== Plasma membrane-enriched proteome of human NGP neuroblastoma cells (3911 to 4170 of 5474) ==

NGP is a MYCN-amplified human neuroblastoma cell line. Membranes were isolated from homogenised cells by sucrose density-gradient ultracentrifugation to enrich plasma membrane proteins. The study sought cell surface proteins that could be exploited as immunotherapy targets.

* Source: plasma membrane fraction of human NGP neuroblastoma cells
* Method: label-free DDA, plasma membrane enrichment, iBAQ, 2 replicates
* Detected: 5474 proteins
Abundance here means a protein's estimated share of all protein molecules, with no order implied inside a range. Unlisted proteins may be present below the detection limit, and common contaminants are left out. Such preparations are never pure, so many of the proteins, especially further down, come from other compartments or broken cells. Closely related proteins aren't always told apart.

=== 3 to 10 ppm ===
ATP-binding cassette sub-family F member 3 (ABCF3) [Q9NUQ8]; Activator of basal transcription 1 (ABT1) [Q9ULW3]; Arf-GAP with coiled-coil, ANK repeat and PH domain-containing protein 2 (ACAP2) [Q15057]; Acyl-coenzyme A thioesterase 8 (ACOT8) [O14734]; Actin-related protein 3B (ACTR3B) [Q9P1U1]; Adenylate cyclase type 6 (ADCY6) [O43306]; Adenylate cyclase type 9 (ADCY9) [O60503]; Pituitary adenylate cyclase-activating polypeptide type I receptor (ADCYAP1R1) [P41586]; Androgen-induced gene 1 protein (AIG1) [Q9NVV5]; A-kinase anchor protein 11 (AKAP11) [Q9UKA4]; Proline-rich AKT1 substrate 1 (AKT1S1) [Q96B36].
Anaphase-promoting complex subunit 2 (ANAPC2) [Q9UJX6]; Angiopoietin-related protein 2 (ANGPTL2) [Q9UKU9]; AP-1 complex-associated regulatory protein (AP1AR) [Q63HQ0]; ADP-ribosylation factor GTPase-activating protein 2 (ARFGAP2) [Q8N6H7]; Protein ARK2N (ARK2N) [Q96B23]; Set1/Ash2 histone methyltransferase complex subunit ASH2 (ASH2L) [Q9UBL3]; Caytaxin (ATCAY) [Q86WG3]; Ubiquitin-like modifier-activating enzyme ATG7 (ATG7) [O95352]; Polyamine-transporting ATPase 13A2 (ATP13A2) [Q9NQ11]; Probable phospholipid-transporting ATPase IIA (ATP9A) [O75110]; Beta-1,4-galactosyltransferase 7 (B4GALT7) [Q9UBV7].
Beta-1,4-glucuronyltransferase 1 (B4GAT1) [O43505]; Tyrosine-protein kinase BAZ1B (BAZ1B) [Q9UIG0]; BCAS3 microtubule associated cell migration factor (BCAS3) [Q9H6U6]; BH3-interacting domain death agonist (BID) [P55957]; Bone morphogenetic protein receptor type-2 (BMPR2) [Q13873]; BRCA1-associated protein (BRAP) [Q7Z569]; Calpain-7 (CAPN7) [Q9Y6W3]; Cysteine--tRNA ligase, cytoplasmic (CARS1) [P49589]; N-acetylneuraminate (7)9-O-acetyltransferase (CASD1) [Q96PB1]; Coiled-coil domain-containing protein 6 (CCDC6) [Q16204]; Cerebral cavernous malformations 2 protein (CCM2) [Q9BSQ5].
Serine/threonine-protein kinase MRCK alpha (CDC42BPA) [Q5VT25]; Cilia- and flagella-associated protein 298 (CFAP298) [P57076]; Chromosome alignment-maintaining phosphoprotein 1 (CHAMP1) [Q96JM3]; Chromodomain-helicase-DNA-binding protein 3 (CHD3) [Q12873]; Charged multivesicular body protein 2b (CHMP2B) [Q9UQN3]; Neuronal acetylcholine receptor subunit beta-4 (CHRNB4) [P30926]; Inhibitor of nuclear factor kappa-B kinase subunit alpha (CHUK) [O15111]; Calmin (CLMN) [Q96JQ2]; Collagen alpha-1(III) chain (COL3A1) [P02461]; Coronin-2A (CORO2A) [Q92828]; Protein disulfide isomerase CRELD1 (CRELD1) [Q96HD1].
Cullin-4A (CUL4A) [Q13619]; CWF19-like protein 1 (CWF19L1) [Q69YN2]; Cytoplasmic FMR1-interacting protein 2 (CYFIP2) [Q96F07]; Lipoamide acyltransferase component of branched-chain alpha-keto acid dehydrogenase complex, mitochondrial (DBT) [P11182]; Epithelial discoidin domain-containing receptor 1 (DDR1) [Q08345]; ATP-dependent RNA helicase DDX51 (DDX51) [Q8N8A6]; Differentially expressed in FDCP 8 homolog (DEF8) [Q6ZN54]; DENN domain-containing protein 11 (DENND11) [A4D1U4]; Dihydrofolate reductase (DHFR) [P00374]; Probable ATP-dependent RNA helicase DHX40 (DHX40) [Q8IX18]; Protein diaphanous homolog 2 (DIAPH2) [O60879].
Dystrophin (DMD) [P11532]; Dipeptidyl peptidase 9 (DPP9) [Q86TI2]; tRNA-dihydrouridine(47) synthase [NAD(P)(+)]-like (DUS3L) [Q96G46]; Dual specificity protein phosphatase 3 (DUSP3) [P51452]; Transcription factor COE1 (EBF1) [Q9UH73]; Early endosome antigen 1 (EEA1) [Q15075]; Selenocysteine-specific elongation factor (EEFSEC) [P57772]; Protein EFR3 homolog B (EFR3B) [Q9Y2G0]; Eukaryotic translation initiation factor 2D (EIF2D) [P41214]; Zinc phosphodiesterase ELAC protein 2 (ELAC2) [Q9BQ52]; Band 4.1-like protein 2 (EPB41L2) [O43491].
EPM2A-interacting protein 1 (EPM2AIP1) [Q7L775]; Epsin-1 (EPN1) [Q9Y6I3]; Epidermal growth factor receptor substrate 15 (EPS15) [P42566]; Receptor tyrosine-protein kinase erbB-4 (ERBB4) [Q15303]; Exocyst complex component 6B (EXOC6B) [Q9Y2D4]; Protein FAM171A1 (FAM171A1) [Q5VUB5]; FAST kinase domain-containing protein 3, mitochondrial (FASTKD3) [Q14CZ7]; F-box only protein 31 (FBXO31) [Q5XUX0]; Four and a half LIM domains protein 3 (FHL3) [Q13643]; Filamin-B (FLNB) [O75369]; Leucine-rich repeat transmembrane protein FLRT2 (FLRT2) [O43155].
Formin-like protein 3 (FMNL3) [Q8IVF7]; Frizzled-2 (FZD2) [Q14332]; GRB2-associated-binding protein 2 (GAB2) [Q9UQC2]; Glutamate--cysteine ligase regulatory subunit (GCLM) [P48507]; ADP-ribosylation factor-binding protein GGA2 (GGA2) [Q9UJY4]; Glomulin (GLMN) [Q92990]; Glutaminase kidney isoform, mitochondrial (GLS) [O94925]; Glucocorticoid modulatory element-binding protein 2 (GMEB2) [Q9UKD1]; Golgi-associated PDZ and coiled-coil motif-containing protein (GOPC) [Q9HD26]; G protein-coupled receptor kinase 3 (GRK3) [P35626]; Transcription initiation factor IIB (GTF2B) [Q00403].
General transcription factor IIF subunit 1 (GTF2F1) [P35269]; General transcription factor IIH subunit 2 (GTF2H2/GTF2H2C) [Q13888]; GTP-binding protein 2 (GTPBP2) [Q9BX10]; HAUS augmin-like complex subunit 3 (HAUS3) [Q68CZ6]; Protein deacetylase HDAC6 (HDAC6) [Q9UBN7]; HEAT repeat-containing protein 3 (HEATR3) [Q7Z4Q2]; 4-hydroxyphenylpyruvate dioxygenase-like protein (HPDL) [Q96IR7]; Isocitrate dehydrogenase [NAD] subunit alpha, mitochondrial (IDH3A) [P50213]; Intraflagellar transport protein 122 homolog (IFT122) [Q9HBG6]; Intraflagellar transport protein 27 homolog (IFT27) [Q9BW83]; Immunoglobulin superfamily member 8 (IGSF8) [Q969P0].
Inositol polyphosphate-4-phosphatase type I A (INPP4A) [Q96PE3]; Inositol polyphosphate-5-phosphatase A (INPP5A) [Q14642]; Integrator complex subunit 3 (INTS3) [Q68E01]; Importin-8 (IPO8) [O15397]; E3 ubiquitin-protein ligase Itchy homolog (ITCH) [Q96J02]; Integrin alpha-9 (ITGA9) [Q13797]; E3 ubiquitin-protein ligase KCMF1 (KCMF1) [Q9P0J7]; Keratinocyte-associated transmembrane protein 2 (KCT2) [Q8NC54]; Kinesin-like protein KIF3A (KIF3A) [Q9Y496]; Kinesin-like protein KIF3B (KIF3B) [O15066]; Kin of IRRE-like protein 2 (KIRREL2) [Q6UWL6].
Lysine-rich nucleolar protein 1 (KNOP1) [Q1ED39]; LETM1 domain-containing protein 1 (LETMD1) [Q6P1Q0]; Limb region 1 protein homolog (LMBR1) [Q8WVP7]; DISP complex protein LRCH3 (LRCH3) [Q96II8]; Leucine-rich repeat flightless-interacting protein 2 (LRRFIP2) [Q9Y608]; E3 ubiquitin-protein ligase listerin (LTN1) [O94822]; Lysophospholipase-like protein 1 (LYPLAL1) [Q5VWZ2]; Melanoma-associated antigen D2 (MAGED2) [Q9UNF1]; Alpha-mannosidase 2C1 (MAN2C1) [Q9NTJ4]; Beta-mannosidase (MANBA) [O00462]; Target of rapamycin complex 2 subunit MAPKAP1 (MAPKAP1) [Q9BPZ7].
Colorectal mutant cancer protein (MCC) [P23508]; Mediator of RNA polymerase II transcription subunit 23 (MED23) [Q9ULK4]; Major facilitator superfamily domain-containing protein 10 (MFSD10) [Q14728]; Calcium uptake protein 1, mitochondrial (MICU1) [Q9BPX6]; Helicase MOV-10 (MOV10) [Q9HCE1]; Ras-related protein M-Ras (MRAS) [O14807]; Large ribosomal subunit protein bL19m (MRPL19) [P49406]; Large ribosomal subunit protein uL3m (MRPL3) [P09001]; Small ribosomal subunit protein uS12m (MRPS12) [O15235]; Small ribosomal subunit protein bS16m (MRPS16) [Q9Y3D3]; Small ribosomal subunit protein mS27 (MRPS27) [Q92552].
Large ribosomal subunit protein mL65 (MRPS30) [Q9NP92]; Small ribosomal subunit protein mS31 (MRPS31) [Q92665]; Mucin-4 (MUC4) [Q99102]; Diphosphomevalonate decarboxylase (MVD) [P53602]; Mevalonate kinase (MVK) [Q03426]; Unconventional myosin-XVIIIa (MYO18A) [Q92614]; Bifunctional heparan sulfate N-deacetylase/N-sulfotransferase 1 (NDST1) [P52848]; NADH dehydrogenase (ubiquinone) complex I, assembly factor 6 (NDUFAF6) [Q330K2]; NADH dehydrogenase [ubiquinone] 1 beta subcomplex subunit 5, mitochondrial (NDUFB5) [O43674]; E3 ubiquitin-protein ligase NEDD4 (NEDD4) [P46934]; Nestin (NES) [P48681].
Protein Niban 2 (NIBAN2) [Q96TA1]; NIF3-like protein 1 (NIF3L1) [Q9GZT8]; NF-kappa-B-activating protein (NKAP) [Q8N5F7]; Neuroligin-1 (NLGN1) [Q8N2Q7]; Nucleolar protein 3 (NOL3) [O60936]; Neurogenic locus notch homolog protein 1 (NOTCH1) [P46531]; RNA-binding protein Nova-2 (NOVA2) [Q9UNW9]; Non-structural maintenance of chromosomes element 4 homolog A (NSMCE4A) [Q9NXX6]; Cytosolic purine 5'-nucleotidase (NT5C2) [P49902]; Nuclear ubiquitous casein and cyclin-dependent kinase substrate 1 (NUCKS1) [Q9H1E3]; Diphosphoinositol polyphosphate phosphohydrolase 3-alpha (NUDT10) [Q8NFP7].
ADP-ribose pyrophosphatase, mitochondrial (NUDT9) [Q9BW91]; Numb-like protein (NUMBL) [Q9Y6R0]; Nucleoporin NUP188 (NUP188) [Q5SRE5]; Protein OS-9 (OS9) [Q13438]; P2X purinoceptor 3 (P2RX3) [P56373]; RNA polymerase II-associated factor 1 homolog (PAF1) [Q8N7H5]; Poly(A) polymerase alpha (PAPOLA) [P51003]; Propionyl-CoA carboxylase beta chain, mitochondrial (PCCB) [P05166]; Protocadherin alpha-6 (PCDHA6/PCDHA8) [Q9UN73]; Protocadherin gamma-B2 (PCDHGB2) [Q9Y5G2]; PDZ and LIM domain protein 5 (PDLIM5) [Q96HC4].
PDZ domain-containing protein 8 (PDZD8) [Q8NEN9]; Phosphopentomutase (PGM2) [Q96G03]; Phagosome assembly factor 1 (PHAF1) [Q9BSU1]; GPI ethanolamine phosphate transferase 2, catalytic subunit (PIGG) [Q5H8A4]; Phosphatidylinositol 3-kinase catalytic subunit type 3 (PIK3C3) [Q8NEB9]; Phosphatidylinositol 5-phosphate 4-kinase type-2 alpha (PIP4K2A) [P48426]; Serine/threonine-protein kinase N2 (PKN2) [Q16513]; Pleckstrin homology domain-containing family M member 1 (PLEKHM1) [Q9Y4G2]; Phospholipid phosphatase-related protein type 2 (PLPPR2) [Q96GM1]; GDP-fucose protein O-fucosyltransferase 2 (POFUT2) [Q9Y2G5]; DNA polymerase beta (POLB) [P06746].
DNA-directed RNA polymerase I subunit RPA2 (POLR1B) [Q9H9Y6]; Protein O-linked-mannose beta-1,2-N-acetylglucosaminyltransferase 1 (POMGNT1) [Q8WZA1]; Protein phosphatase 1E (PPM1E) [Q8WY54]; Nuclear inhibitor of protein phosphatase 1 (PPP1R8) [Q12972]; Serine/threonine-protein phosphatase 4 regulatory subunit 2 (PPP4R2) [Q9NY27]; Polyglutamine-binding protein 1 (PQBP1) [O60828]; cAMP-dependent protein kinase catalytic subunit beta (PRKACB) [P22694]; cAMP-dependent protein kinase catalytic subunit PRKX (PRKX) [P51817]; Protein PRRC2C (PRRC2C) [Q9Y520]; PH and SEC7 domain-containing protein 3 (PSD3) [Q9NYI0]; Polypyrimidine tract-binding protein 2 (PTBP2) [Q9UKA9].
Prostaglandin reductase 2 (PTGR2) [Q8N8N7]; Uncharacterized protein FLJ45252 (Q6ZSR9); Ras-related protein Rab-4B (RAB4B) [P61018]; Rab5 GDP/GTP exchange factor (RABGEF1) [Q9UJ41]; Rabenosyn-5 (RBSN) [Q9H1K0]; Regulator of G-protein signaling 19 (RGS19) [P49795]; Chaperone Ric-8A (RIC8A) [Q9NPQ8]; Serine/threonine-protein kinase RIO2 (RIOK2) [Q9BVS4]; E3 ubiquitin-protein transferase RMND5A (RMND5A) [Q9H871]; Ribonuclease H2 subunit B (RNASEH2B) [Q5TBB1]; Ribonuclease T2 (RNASET2) [O00584].
RING finger protein 214 (RNF214) [Q8ND24]; Deoxynucleoside triphosphate triphosphohydrolase SAMHD1 (SAMHD1) [Q9Y3Z3]; Serine--tRNA ligase, mitochondrial (SARS2) [Q9NP81]; SR-related and CTD-associated factor 8 (SCAF8) [Q9UPN6]; Syndecan-3 (SDC3) [O75056]; Protein transport protein Sec24A (SEC24A) [O95486]; Protein transport protein Sec24D (SEC24D) [O94855]; Sideroflexin-2 (SFXN2) [Q96NB2]; Excitatory amino acid transporter 2 (SLC1A2) [P43004]; Sodium-dependent phosphate transporter 2 (SLC20A2) [Q08357]; Long-chain fatty acid transport protein 3 (SLC27A3) [Q5K4L6].
Sodium- and chloride-dependent creatine transporter 1 (SLC6A8) [P48029]; Sodium/calcium exchanger 1 (SLC8A1) [P32418]; SWI/SNF-related matrix-associated actin-dependent regulator of chromatin subfamily D member 2 (SMARCD2) [Q92925]; Structural maintenance of chromosomes protein 6 (SMC6) [Q96SB8]; Nonsense-mediated mRNA decay factor SMG9 (SMG9) [Q9H0W8]; Single-strand selective monofunctional uracil DNA glycosylase (SMUG1) [Q53HV7]; Beta-1-syntrophin (SNTB1) [Q13884]; SPARC (SPARC) [P09486]; Spatacsin (SPG11) [Q96JI7]; SRSF protein kinase 2 (SRPK2) [P78362]; Alpha-N-acetyl-neuraminyl-2,3-beta-galactosyl-1,3-N-acetyl-galactosaminide alpha-2,6-sialyltransferase (ST6GALNAC4) [Q9H4F1].
Stromal interaction molecule 1 (STIM1) [Q13586]; SUN domain-containing protein 1 (SUN1) [O94901]; Transcription elongation factor SPT5 (SUPT5H) [O00267]; Synaptotagmin-2 (SYT2) [Q8N9I0]; TBC1 domain family member 23 (TBC1D23) [Q9NUY8]; Teneurin-1 (TENM1) [Q9UKZ4]; Calcineurin B homologous protein 3 (TESC) [Q96BS2]; Transcription factor AP-2-alpha (TFAP2A/TFAP2E/TFAP2B/…) [P05549]; Thimet oligopeptidase (THOP1) [P52888]; Delta(14)-sterol reductase TM7SF2 (TM7SF2) [O76062]; Bax inhibitor 1 (TMBIM6) [P55061].
Transmembrane and coiled-coil domains protein 1 (TMCC1) [O94876]; Transmembrane protein 185B (TMEM185B) [Q9H7F4]; Transmembrane protein 201 (TMEM201) [Q5SNT2]; Novel acetylcholine receptor chaperone (TMEM35A) [Q53FP2]; Transmembrane protein 59-like (TMEM59L) [Q9UK28]; Protein O-mannosyl-transferase TMTC4 (TMTC4) [Q5T4D3]; 182 kDa tankyrase-1-binding protein (TNKS1BP1) [Q9C0C2]; DNA topoisomerase 3-beta-1 (TOP3B) [O95985]; TP53-binding protein 1 (TP53BP1) [Q12888]; TraB domain-containing protein (TRABD) [Q9H4I3]; E3 ubiquitin-protein ligase TRIP12 (TRIP12) [Q14669].
tRNA (uracil-5-)-methyltransferase homolog A (TRMT2A) [Q8IZ69]; Tetratricopeptide repeat protein 13 (TTC13) [Q8NBP0]; Tetratricopeptide repeat protein 5 (TTC5) [Q8N0Z6]; Ubiquitin-conjugating enzyme E2 J2 (UBE2J2) [Q8N2K1]; Ubiquitin-conjugating enzyme E2 Z (UBE2Z) [Q9H832]; Vasodilator-stimulated phosphoprotein (VASP) [P50552]; Guanine nucleotide exchange factor VAV2 (VAV2) [P52735]; Spermatogenesis-defective protein 39 homolog (VIPAS39) [Q9H9C1]; Vacuolar protein-sorting-associated protein 36 (VPS36) [Q86VN1]; Vacuolar protein sorting-associated protein 51 homolog (VPS51) [Q9UID3]; Wings apart-like protein homolog (WAPL) [Q7Z5K2].
pre-mRNA 3' end processing protein WDR33 (WDR33) [Q9C0J8]; WD repeat-containing protein 48 (WDR48) [Q8TAF3]; WD repeat-containing protein 91 (WDR91) [A4D1P6]; Threonylcarbamoyl-AMP synthase (YRDC) [Q86U90]; Zinc finger CCCH domain-containing protein 7A (ZC3H7A) [Q8IWR0]; Palmitoyltransferase ZDHHC6 (ZDHHC6) [Q9H6R6]; Zinc finger FYVE domain-containing protein 26 (ZFYVE26) [Q68DK2].